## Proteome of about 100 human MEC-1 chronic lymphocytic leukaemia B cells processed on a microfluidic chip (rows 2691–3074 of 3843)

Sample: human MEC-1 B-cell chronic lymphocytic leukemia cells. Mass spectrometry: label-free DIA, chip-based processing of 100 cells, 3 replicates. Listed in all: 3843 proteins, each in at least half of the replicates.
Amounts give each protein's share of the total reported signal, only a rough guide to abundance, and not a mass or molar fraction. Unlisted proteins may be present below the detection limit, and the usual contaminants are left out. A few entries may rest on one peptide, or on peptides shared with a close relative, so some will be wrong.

rank	gene name	protein name	share (ppm)	seen in
2691	PDIA5	Protein disulfide-isomerase A5	24	2/3
2692	ECHDC1	Ethylmalonyl-CoA decarboxylase	24	3/3
2693	CISD1	CDGSH iron-sulfur domain-containing protein 1	24	3/3
2694	HMMR	Hyaluronan mediated motility receptor	24	3/3
2695	SUGP1	SURP and G-patch domain-containing protein 1	24	3/3
2696	PHIP	PH-interacting protein	24	3/3
2697	FLYWCH2	FLYWCH family member 2	24	3/3
2698	HTT	Huntingtin	24	3/3
2699	HLA-F	HLA class I histocompatibility antigen, alpha chain F	24	3/3
2700	TRAPPC2L	Trafficking protein particle complex subunit 2-like protein	24	2/3
2701	XAB2	Pre-mRNA-splicing factor SYF1	24	3/3
2702	PTK2B	Protein-tyrosine kinase 2-beta	24	3/3
2703	CDK6	Cyclin-dependent kinase 6	24	3/3
2704	STARD7	StAR-related lipid transfer protein 7, mitochondrial	24	3/3
2705	CCDC47	PAT complex subunit CCDC47	24	3/3
2706	MBP	Myelin basic protein	24	2/3
2707	LEO1	RNA polymerase-associated protein LEO1	24	2/3
2708	MRPL48	Large ribosomal subunit protein mL48	23	3/3
2709	CAAP1	Caspase activity and apoptosis inhibitor 1	23	2/3
2710	GADD45GIP1	Large ribosomal subunit protein mL64	23	3/3
2711	MARCKS	Myristoylated alanine-rich C-kinase substrate	23	2/3
2712	SUGP2	SURP and G-patch domain-containing protein 2	23	3/3
2713	DDT	D-dopachrome decarboxylase	23	2/3
2714	SLC4A1AP	Kanadaptin	23	3/3
2715	ZNF512	Zinc finger protein 512	23	3/3
2716	POLR2G	DNA-directed RNA polymerase II subunit RPB7	23	3/3
2717	PINX1	PIN2/TERF1-interacting telomerase inhibitor 1	23	3/3
2718	PEA15	Astrocytic phosphoprotein PEA-15	23	3/3
2719	RPAP1	RNA polymerase II-associated protein 1	23	3/3
2720	MAIP1	m-AAA protease-interacting protein 1, mitochondrial	23	2/3
2721	PDXK	Pyridoxal kinase	23	3/3
2722	PITRM1	Presequence protease, mitochondrial	23	3/3
2723	RAP1GDS1	Rap1 GTPase-GDP dissociation stimulator 1	23	3/3
2724	DHRS1	Dehydrogenase/reductase SDR family member 1	23	3/3
2725	GGA2	ADP-ribosylation factor-binding protein GGA2	23	3/3
2726	NCOR2	Nuclear receptor corepressor 2	23	3/3
2727	ORC5	Origin recognition complex subunit 5	23	3/3
2728	DCUN1D5	DCN1-like protein 5	23	3/3
2729	DPP7	Dipeptidyl peptidase 2	23	3/3
2730	PTPRCAP	Protein tyrosine phosphatase receptor type C-associated protein	23	3/3
2731	LAGE3	EKC/KEOPS complex subunit LAGE3	23	3/3
2732	CD59	CD59 glycoprotein	23	3/3
2733	PDS5A	Sister chromatid cohesion protein PDS5 homolog A	23	3/3
2734	ISCU	Iron-sulfur cluster assembly enzyme ISCU	23	3/3
2735	SKIC8	Superkiller complex protein 8	23	3/3
2736	CBR4	3-oxoacyl-[acyl-carrier-protein] reductase	23	2/3
2737	PATL1	Protein PAT1 homolog 1	23	3/3
2738	DNMBP	Dynamin-binding protein	23	3/3
2739	E2F4	Transcription factor E2F4	23	3/3
2740	NUDT16	U8 snoRNA-decapping enzyme	23	3/3
2741	FYTTD1	UAP56-interacting factor	23	3/3
2742	LENG9	Leukocyte receptor cluster member 9	23	3/3
2743	ALDH5A1	Succinate-semialdehyde dehydrogenase, mitochondrial	23	3/3
2744	MRPL28	Large ribosomal subunit protein bL28m	23	3/3
2745	CDC16	Cell division cycle protein 16 homolog	23	3/3
2746	IKBKB/CHUK	Inhibitor of nuclear factor kappa-B kinase subunit beta	23	2/3
2747	TAF7	Transcription initiation factor TFIID subunit 7	23	3/3
2748	PARN	Poly(A)-specific ribonuclease PARN	22	3/3
2749	NUDT2	Bis(5'-nucleosyl)-tetraphosphatase [asymmetrical]	22	3/3
2750	ISY1	Pre-mRNA-splicing factor ISY1 homolog	22	3/3
2751	APOBEC3C	DNA dC->dU-editing enzyme APOBEC-3C	22	2/3
2752	PC	Pyruvate carboxylase, mitochondrial	22	2/3
2753	HIBADH	3-hydroxyisobutyrate dehydrogenase, mitochondrial	22	3/3
2754	ELOVL1	Very long chain fatty acid elongase 1	22	3/3
2755	AKAP1	A-kinase anchor protein 1, mitochondrial	22	3/3
2756	BZW2	eIF5-mimic protein 1	22	3/3
2757	RBBP5	Retinoblastoma-binding protein 5	22	3/3
2758	NAA20	N-alpha-acetyltransferase 20	22	2/3
2759	LGALS9/LGALS9B/LGALS9C	Galectin-9	22	3/3
2760	ARFGAP3	ADP-ribosylation factor GTPase-activating protein 3	22	3/3
2761	WDR41	WD repeat-containing protein 41	22	2/3
2762	OS9	Protein OS-9	22	3/3
2763	CCDC12	Coiled-coil domain-containing protein 12	22	3/3
2764	KLHDC4	Kelch domain-containing protein 4	22	3/3
2765	FLII	Protein flightless-1 homolog	22	3/3
2766	DCTN4	Dynactin subunit 4	22	3/3
2767	THOC3	THO complex subunit 3	22	3/3
2768	RRP8	Ribosomal RNA-processing protein 8	22	3/3
2769	SKIC2	Superkiller complex protein 2	22	3/3
2770	NT5DC1	5'-nucleotidase domain-containing protein 1	22	3/3
2771	CD82	CD82 antigen	22	3/3
2772	HSDL2	Hydroxysteroid dehydrogenase-like protein 2	22	3/3
2773	POLA2	DNA polymerase alpha subunit B	22	2/3
2774	NDUFAF4	NADH dehydrogenase [ubiquinone] 1 alpha subcomplex assembly factor 4	22	3/3
2775	TACO1	Translational activator of cytochrome c oxidase 1	22	3/3
2776	VTI1A	Vesicle transport through interaction with t-SNAREs homolog 1A	22	3/3
2777	MT-ATP6	ATP synthase F(0) complex subunit a	22	2/3
2778	KIFBP	KIF-binding protein	22	3/3
2779	STXBP3	Syntaxin-binding protein 3	22	3/3
2780	METTL3	N(6)-adenosine-methyltransferase catalytic subunit METTL3	22	3/3
2781	ATP6AP1	V-type proton ATPase subunit S1	22	3/3
2782	TOMM5	Mitochondrial import receptor subunit TOM5 homolog	22	3/3
2783	NDUFS2	NADH dehydrogenase [ubiquinone] iron-sulfur protein 2, mitochondrial	22	3/3
2784	RBM6	RNA-binding protein 6	22	3/3
2785	GOPC	Golgi-associated PDZ and coiled-coil motif-containing protein	22	3/3
2786	TST	Thiosulfate sulfurtransferase	22	3/3
2787	ATP6V1F	V-type proton ATPase subunit F	22	3/3
2788	FAHD2A	Oxaloacetate tautomerase FAHD2A, mitochondrial	22	3/3
2789	ATXN10	Ataxin-10	21	3/3
2790	TRIM22	E3 ubiquitin-protein ligase TRIM22	21	3/3
2791	ANAPC1	Anaphase-promoting complex subunit 1	21	2/3
2792	CHEK1	Serine/threonine-protein kinase Chk1	21	3/3
2793	GTSE1	G2 and S phase-expressed protein 1	21	3/3
2794	SCRN1	Secernin-1	21	3/3
2795	NIBAN1	Protein Niban 1	21	3/3
2796	DCAKD	Dephospho-CoA kinase domain-containing protein	21	3/3
2797	NIT1	Deaminated glutathione amidase	21	2/3
2798	BLVRB	Flavin reductase (NADPH)	21	3/3
2799	AKT2	RAC-beta serine/threonine-protein kinase	21	2/3
2800	DIMT1	Dimethyladenosine transferase	21	3/3
2801	ALG5	Dolichyl-phosphate beta-glucosyltransferase	21	3/3
2802	GGA1	ADP-ribosylation factor-binding protein GGA1	21	2/3
2803	ACSF3	Malonate--CoA ligase ACSF3, mitochondrial	21	2/3
2804	STAMBP	STAM-binding protein	21	3/3
2805	INTS7	Integrator complex subunit 7	21	3/3
2806	PPP1R10	Serine/threonine-protein phosphatase 1 regulatory subunit 10	21	3/3
2807	PIR	Pirin	21	3/3
2808	CUL1	Cullin-1	21	2/3
2809	TRMT112	Multifunctional methyltransferase subunit TRM112-like protein	21	3/3
2810	CHP1	Calcineurin B homologous protein 1	21	3/3
2811	ADD3	Gamma-adducin	21	2/3
2812	DCAF7	DDB1- and CUL4-associated factor 7	21	3/3
2813	THOC7	THO complex subunit 7	21	3/3
2814	STRIP1	Striatin-interacting protein 1	21	2/3
2815	FLNB	Filamin-B	21	3/3
2816	PPIL2	RING-type E3 ubiquitin-protein ligase PPIL2	21	2/3
2817	DENND1A	DENN domain-containing protein 1A	21	3/3
2818	MACF1	Microtubule-actin cross-linking factor 1, isoforms 1/2/3/4/5	21	3/3
2819	CHD1L	Chromodomain-helicase-DNA-binding protein 1-like	21	3/3
2820	TCF25	Ribosome quality control complex subunit TCF25	21	3/3
2821	CYBC1	Cytochrome b-245 chaperone 1	21	3/3
2822	CAMK1D	Calcium/calmodulin-dependent protein kinase type 1D	21	3/3
2823	LRPAP1	Alpha-2-macroglobulin receptor-associated protein	21	3/3
2824	ARID3A	AT-rich interactive domain-containing protein 3A	21	3/3
2825	SIRT2	NAD-dependent protein deacetylase sirtuin-2	21	3/3
2826	ACOT8	Acyl-coenzyme A thioesterase 8	21	2/3
2827	TFDP1	Transcription factor Dp-1	21	2/3
2828	MCFD2	Multiple coagulation factor deficiency protein 2	21	3/3
2829	ARID1A	AT-rich interactive domain-containing protein 1A	21	3/3
2830	PEPD	Xaa-Pro dipeptidase	21	3/3
2831	CERT1	Ceramide transfer protein	21	3/3
2832	GCAT	2-amino-3-ketobutyrate coenzyme A ligase, mitochondrial	21	2/3
2833	MTCH1	Mitochondrial carrier homolog 1	21	3/3
2834	DHX37	Probable ATP-dependent RNA helicase DHX37	21	3/3
2835	PELP1	Proline-, glutamic acid- and leucine-rich protein 1	21	3/3
2836	DEF6	Differentially expressed in FDCP 6 homolog	21	3/3
2837	NCBP3	Nuclear cap-binding protein subunit 3	21	3/3
2838	IQGAP2	Ras GTPase-activating-like protein IQGAP2	21	3/3
2839	AICDA	Single-stranded DNA cytosine deaminase	21	3/3
2840	MLF2	Myeloid leukemia factor 2	20	3/3
2841	MRPL47	Large ribosomal subunit protein uL29m	20	3/3
2842	TMEM30A	Cell cycle control protein 50A	20	3/3
2843	PEX6	Peroxisomal ATPase PEX6	20	3/3
2844	ATAD2	ATPase family AAA domain-containing protein 2	20	3/3
2845	MPHOSPH8	M-phase phosphoprotein 8	20	2/3
2846	SCO2	Protein SCO2 homolog, mitochondrial	20	2/3
2847	EIF2D	Eukaryotic translation initiation factor 2D	20	3/3
2848	LILRB1	Leukocyte immunoglobulin-like receptor subfamily B member 1	20	3/3
2849	TP53RK	EKC/KEOPS complex subunit TP53RK	20	3/3
2850	LY75	Lymphocyte antigen 75	20	3/3
2851	MTX1	Metaxin-1	20	3/3
2852	POU2F2	POU domain, class 2, transcription factor 2	20	3/3
2853	VPS72	Vacuolar protein sorting-associated protein 72 homolog	20	2/3
2854	CCDC22	Coiled-coil domain-containing protein 22	20	2/3
2855	PPP5C	Serine/threonine-protein phosphatase 5	20	3/3
2856	PLEKHO2	Pleckstrin homology domain-containing family O member 2	20	3/3
2857	BCKDK	Branched-chain alpha-ketoacid dehydrogenase kinase	20	3/3
2858	SLC20A1	Sodium-dependent phosphate transporter 1	20	3/3
2859	DIDO1	Death-inducer obliterator 1	20	3/3
2860	LRWD1	Leucine-rich repeat and WD repeat-containing protein 1	20	3/3
2861	NUSAP1	Nucleolar and spindle-associated protein 1	20	3/3
2862	FUT8	Alpha-(1,6)-fucosyltransferase	20	2/3
2863	TRMT5	tRNA (guanine(37)-N(1))-methyltransferase	20	2/3
2864	UBE3A	Ubiquitin-protein ligase E3A	20	2/3
2865	PARG	Poly(ADP-ribose) glycohydrolase	20	2/3
2866	MTERF4	Transcription termination factor 4, mitochondrial	20	2/3
2867	C1orf122	Uncharacterized protein C1orf122	20	3/3
2868	PIK3R4	Phosphoinositide 3-kinase regulatory subunit 4	20	2/3
2869	SPAG9	C-Jun-amino-terminal kinase-interacting protein 4	20	3/3
2870	TTI1	TELO2-interacting protein 1 homolog	20	3/3
2871	BIRC6	Dual E2 ubiquitin-conjugating enzyme/E3 ubiquitin-protein ligase BIRC6	20	2/3
2872	RPF2	Ribosome production factor 2 homolog	20	3/3
2873	TRNT1	CCA tRNA nucleotidyltransferase 1, mitochondrial	20	3/3
2874	COX19	Cytochrome c oxidase assembly protein COX19	20	2/3
2875	BRK1	Protein BRICK1	20	3/3
2876	STXBP2	Syntaxin-binding protein 2	20	3/3
2877	NFATC2IP	NFATC2-interacting protein	20	2/3
2878	TAF10	Transcription initiation factor TFIID subunit 10	20	3/3
2879	TRAM1	Translocating chain-associated membrane protein 1	20	3/3
2880	LARP4	La-related protein 4	20	3/3
2881	UNC119	Protein unc-119 homolog A	20	2/3
2882	PPM1F	Protein phosphatase 1F	20	3/3
2883	RNASEH2B	Ribonuclease H2 subunit B	20	2/3
2884	NUP37	Nucleoporin Nup37	20	3/3
2885	ACAD8	Isobutyryl-CoA dehydrogenase, mitochondrial	19	3/3
2886	APPL1	DCC-interacting protein 13-alpha	19	3/3
2887	GPR15	G-protein coupled receptor 15	19	2/3
2888	RBM45	RNA-binding protein 45	19	3/3
2889	NPTN	Neuroplastin	19	3/3
2890	ERCC2	General transcription and DNA repair factor IIH helicase subunit XPD	19	2/3
2891	CCZ1B/CCZ1	Vacuolar fusion protein CCZ1 homolog B	19	3/3
2892	POLRMT	DNA-directed RNA polymerase, mitochondrial	19	3/3
2893	MRPS5	Small ribosomal subunit protein uS5m	19	3/3
2894	RAB4A	Ras-related protein Rab-4A	19	3/3
2895	PSMC3IP	Homologous-pairing protein 2 homolog	19	3/3
2896	RNASEH2A	Ribonuclease H2 subunit A	19	2/3
2897	RABIF	Guanine nucleotide exchange factor MSS4	19	2/3
2898	NRM	Nurim	19	2/3
2899	NDC80	Kinetochore protein NDC80 homolog	19	3/3
2900	RGS3	Regulator of G-protein signaling 3	19	3/3
2901	RASSF2	Ras association domain-containing protein 2	19	2/3
2902	ADD1	Alpha-adducin	19	3/3
2903	PTRHD1	Putative peptidyl-tRNA hydrolase PTRHD1	19	3/3
2904	MRGBP	MRG/MORF4L-binding protein	19	2/3
2905	PTPN2	Tyrosine-protein phosphatase non-receptor type 2	19	2/3
2906	TIMM21	Mitochondrial import inner membrane translocase subunit Tim21	19	3/3
2907	INTS13	Integrator complex subunit 13	19	3/3
2908	SNX27	Sorting nexin-27	19	3/3
2909	TERF2	Telomeric repeat-binding factor 2	19	3/3
2910	GINS1	DNA replication complex GINS protein PSF1	19	2/3
2911	NUDT19	Acyl-coenzyme A diphosphatase NUDT19	19	2/3
2912	CUL2	Cullin-2	19	2/3
2913	MZT2B	Mitotic-spindle organizing protein 2B	19	2/3
2914	ATM	Serine-protein kinase ATM	19	3/3
2915	MARCHF5	E3 ubiquitin-protein ligase MARCHF5	19	3/3
2916	SMIM12	Small integral membrane protein 12	19	3/3
2917	HLA-E	HLA class I histocompatibility antigen, alpha chain E	19	3/3
2918	ASL	Argininosuccinate lyase	19	3/3
2919	DCUN1D1	DCN1-like protein 1	19	2/3
2920	MSI2	RNA-binding protein Musashi homolog 2	19	2/3
2921	CLTB	Clathrin light chain B	19	3/3
2922	SERF2	Small EDRK-rich factor 2	19	2/3
2923	LMAN2L	VIP36-like protein	19	2/3
2924	PRP4K	Serine/threonine-protein kinase PRP4 homolog	19	3/3
2925	RPIA	Ribose-5-phosphate isomerase	19	2/3
2926	NME3	Nucleoside diphosphate kinase 3	19	2/3
2927	KLC2	Kinesin light chain 2	19	3/3
2928	MIPEP	Mitochondrial intermediate peptidase	19	3/3
2929	PRKRA	Interferon-inducible double-stranded RNA-dependent protein kinase activator A	19	3/3
2930	YIF1A	Protein YIF1A	19	3/3
2931	POGLUT2	Protein O-glucosyltransferase 2	19	3/3
2932	NRBP1	Nuclear receptor-binding protein	19	3/3
2933	HLA-DOA	HLA class II histocompatibility antigen, DO alpha chain	19	2/3
2934	POLR3D	DNA-directed RNA polymerase III subunit RPC4	19	2/3
2935	EPB41L2	Band 4.1-like protein 2	19	3/3
2936	VTI1B	Vesicle transport through interaction with t-SNAREs homolog 1B	19	3/3
2937	CKAP4	Cytoskeleton-associated protein 4	19	3/3
2938	TLE3	Transducin-like enhancer protein 3	19	3/3
2939	REXO4	RNA exonuclease 4	19	3/3
2940	ALKBH5	RNA demethylase ALKBH5	19	2/3
2941	ISCA2	Iron-sulfur cluster assembly 2 homolog, mitochondrial	19	3/3
2942	AMFR	E3 ubiquitin-protein ligase AMFR	19	2/3
2943	RBMX2	RNA-binding motif protein, X-linked 2	18	3/3
2944	SRFBP1	Serum response factor-binding protein 1	18	3/3
2945	CACTIN	Splicing factor Cactin	18	3/3
2946	GSK3B	Glycogen synthase kinase-3 beta	18	3/3
2947	NPLOC4	Nuclear protein localization protein 4 homolog	18	3/3
2948	TBX21	T-box transcription factor TBX21	18	3/3
2949	ANAPC2	Anaphase-promoting complex subunit 2	18	3/3
2950	MPHOSPH6	M-phase phosphoprotein 6	18	3/3
2951	ILK	Scaffold protein ILK	18	2/3
2952	ARHGAP30	Rho GTPase-activating protein 30	18	3/3
2953	LRCH4	Leucine-rich repeat and calponin homology domain-containing protein 4	18	2/3
2954	ZC3H7B	Zinc finger CCCH domain-containing protein 7B	18	2/3
2955	NOPCHAP1	NOP protein chaperone 1	18	3/3
2956	TRAF2	TNF receptor-associated factor 2	18	2/3
2957	EHMT1	Histone-lysine N-methyltransferase EHMT1	18	3/3
2958	FBXO22	F-box only protein 22	18	2/3
2959	AURKB	Aurora kinase B	18	3/3
2960	WRNIP1	ATPase WRNIP1	18	3/3
2961	TUBGCP4	Gamma-tubulin complex component 4	18	2/3
2962	NCAPD3	Condensin-2 complex subunit D3	18	3/3
2963	PDE6D	Retinal rod rhodopsin-sensitive cGMP 3',5'-cyclic phosphodiesterase subunit delta	18	2/3
2964	HEXB	Beta-hexosaminidase subunit beta	18	3/3
2965	ZCCHC8	Zinc finger CCHC domain-containing protein 8	18	2/3
2966	ASPSCR1	Tether containing UBX domain for GLUT4	18	3/3
2967	SOD2	Superoxide dismutase [Mn], mitochondrial	18	3/3
2968	NSD3	Histone-lysine N-methyltransferase NSD3	18	2/3
2969	DDA1	DET1- and DDB1-associated protein 1	18	3/3
2970	PCCB	Propionyl-CoA carboxylase beta chain, mitochondrial	18	2/3
2971	IPO8	Importin-8	18	3/3
2972	RAF1	RAF proto-oncogene serine/threonine-protein kinase	18	2/3
2973	NFS1	Cysteine desulfurase	18	3/3
2974	TRIM33	E3 ubiquitin-protein ligase TRIM33	18	3/3
2975	WDR4	tRNA (guanine-N(7)-)-methyltransferase non-catalytic subunit WDR4	18	3/3
2976	ACSF2	Medium-chain acyl-CoA ligase ACSF2, mitochondrial	18	2/3
2977	CUL3	Cullin-3	18	2/3
2978	USP19	Ubiquitin carboxyl-terminal hydrolase 19	18	3/3
2979	USP3	Ubiquitin carboxyl-terminal hydrolase 3	18	3/3
2980	NDUFS6	NADH dehydrogenase [ubiquinone] iron-sulfur protein 6, mitochondrial	18	2/3
2981	ABI1	Abl interactor 1	18	3/3
2982	RPRD1A	Regulation of nuclear pre-mRNA domain-containing protein 1A	18	3/3
2983	NELFE	Negative elongation factor E	18	3/3
2984	ZNHIT3	Zinc finger HIT domain-containing protein 3	18	3/3
2985	ATP6V1H	V-type proton ATPase subunit H	18	2/3
2986	TRIM21	E3 ubiquitin-protein ligase TRIM21	18	2/3
2987	CWF19L1	CWF19-like protein 1	18	3/3
2988	DPCD	Protein DPCD	18	3/3
2989	ETV6	Transcription factor ETV6	18	2/3
2990	CHURC1	Protein Churchill	18	2/3
2991	TAB1	TGF-beta-activated kinase 1 and MAP3K7-binding protein 1	18	2/3
2992	TIMM23/TIMM23B	Mitochondrial import inner membrane translocase subunit Tim23	18	3/3
2993	HECTD1	E3 ubiquitin-protein ligase HECTD1	18	3/3
2994	TBC1D13	TBC1 domain family member 13	18	2/3
2995	CWC22	Pre-mRNA-splicing factor CWC22 homolog	18	3/3
2996	ALCAM	CD166 antigen	18	3/3
2997	GMNN	Geminin	18	3/3
2998	KCTD5	BTB/POZ domain-containing protein KCTD5	18	3/3
2999	NIP7	60S ribosome subunit biogenesis protein NIP7 homolog	18	2/3
3000	H1-3	Histone H1.3	18	2/3
3001	LRRFIP2	Leucine-rich repeat flightless-interacting protein 2	18	3/3
3002	C8orf33	UPF0488 protein C8orf33	17	3/3
3003	FNTA	Protein farnesyltransferase/geranylgeranyltransferase type-1 subunit alpha	17	2/3
3004	RTCA	RNA 3'-terminal phosphate cyclase	17	2/3
3005	NSD2	Histone-lysine N-methyltransferase NSD2	17	3/3
3006	CDCA2	Cell division cycle-associated protein 2	17	3/3
3007	CCNB2	G2/mitotic-specific cyclin-B2	17	2/3
3008	NDC1	Nucleoporin NDC1	17	3/3
3009	PRPF38B	Pre-mRNA-splicing factor 38B	17	3/3
3010	LUC7L	Putative RNA-binding protein Luc7-like 1	17	3/3
3011	DCTN3	Dynactin subunit 3	17	2/3
3012	ARIH2	E3 ubiquitin-protein ligase ARIH2	17	3/3
3013	LCK	Tyrosine-protein kinase Lck	17	3/3
3014	DNAJC30	DnaJ homolog subfamily C member 30, mitochondrial	17	2/3
3015	MMUT	Methylmalonyl-CoA mutase, mitochondrial	17	3/3
3016	ATP6V0A2	V-type proton ATPase 116 kDa subunit a 2	17	3/3
3017	WDR76	WD repeat-containing protein 76	17	2/3
3018	ACOT9	Acyl-coenzyme A thioesterase 9, mitochondrial	17	3/3
3019	ENY2	Transcription and mRNA export factor ENY2	17	3/3
3020	CBL	E3 ubiquitin-protein ligase CBL	17	2/3
3021	EIPR1	EARP and GARP complex-interacting protein 1	17	2/3
3022	AGPS	Alkyldihydroxyacetonephosphate synthase, peroxisomal	17	3/3
3023	LYN	Tyrosine-protein kinase Lyn	17	3/3
3024	BRCC3	Lys-63-specific deubiquitinase BRCC36	17	2/3
3025	GIT2	ARF GTPase-activating protein GIT2	17	3/3
3026	GK	Glycerol kinase	17	2/3
3027	PQBP1	Polyglutamine-binding protein 1	17	3/3
3028	GATB	Glutamyl-tRNA(Gln) amidotransferase subunit B, mitochondrial	17	2/3
3029	PIAS1/PIAS2	E3 SUMO-protein ligase PIAS1	17	2/3
3030	GOLGA2	Golgin subfamily A member 2	17	2/3
3031	FHOD1	FH1/FH2 domain-containing protein 1	17	3/3
3032	THUMPD1	THUMP domain-containing protein 1	17	3/3
3033	PYM1	Partner of Y14 and mago	17	3/3
3034	DUS3L	tRNA-dihydrouridine(47) synthase [NAD(P)(+)]-like	17	3/3
3035	HPF1	Histone PARylation factor 1	17	3/3
3036	BCAT1	Branched-chain-amino-acid aminotransferase, cytosolic	17	3/3
3037	ATP2C1	Calcium-transporting ATPase type 2C member 1	17	3/3
3038	SCAF8	SR-related and CTD-associated factor 8	17	2/3
3039	SCD	Stearoyl-CoA desaturase	17	2/3
3040	PPP6C	Serine/threonine-protein phosphatase 6 catalytic subunit	17	2/3
3041	VPS13C	Intermembrane lipid transfer protein VPS13C	17	3/3
3042	PPP1R12A	Protein phosphatase 1 regulatory subunit 12A	17	3/3
3043	CNTROB	Centrobin	17	2/3
3044	AGFG1	Arf-GAP domain and FG repeat-containing protein 1	17	3/3
3045	ZNF592	Zinc finger protein 592	17	3/3
3046	CCDC51	Mitochondrial potassium channel	17	2/3
3047	CDKAL1	Threonylcarbamoyladenosine tRNA methylthiotransferase	17	2/3
3048	TMCC3	Transmembrane and coiled-coil domain protein 3	17	2/3
3049	NKAP	NF-kappa-B-activating protein	17	3/3
3050	EHMT2	Histone-lysine N-methyltransferase EHMT2	17	3/3
3051	JUNB	Transcription factor JunB	17	2/3
3052	HLTF	Helicase-like transcription factor	17	3/3
3053	ANAPC7	Anaphase-promoting complex subunit 7	17	3/3
3054	FECH	Ferrochelatase, mitochondrial	16	3/3
3055	SBNO1	Protein strawberry notch homolog 1	16	3/3
3056	RBM15B	Putative RNA-binding protein 15B	16	3/3
3057	NCOA3	Nuclear receptor coactivator 3	16	2/3
3058	ANAPC4	Anaphase-promoting complex subunit 4	16	2/3
3059	SFXN4	Sideroflexin-4	16	2/3
3060	PUM2	Pumilio homolog 2	16	3/3
3061	STRN4	Striatin-4	16	3/3
3062	GDI1	Rab GDP dissociation inhibitor alpha	16	3/3
3063	SMC6	Structural maintenance of chromosomes protein 6	16	3/3
3064	THUMPD3	tRNA (guanine(6)-N(2))-methyltransferase THUMP3	16	3/3
3065	NHLRC2	NHL repeat-containing protein 2	16	3/3
3066	USP9X	Ubiquitin carboxyl-terminal hydrolase 9X	16	3/3
3067	FARS2	Phenylalanine--tRNA ligase, mitochondrial	16	2/3
3068	CDK5	Cyclin-dependent kinase 5	16	3/3
3069	HAUS1	HAUS augmin-like complex subunit 1	16	3/3
3070	RING1	E3 ubiquitin-protein ligase RING1	16	2/3
3071	DHX8	ATP-dependent RNA helicase DHX8	16	3/3
3072	MRPL16	Large ribosomal subunit protein uL16m	16	2/3
3073	CTDSPL2	CTD small phosphatase-like protein 2	16	2/3
3074	ZC3H7A	Zinc finger CCCH domain-containing protein 7A	16	2/3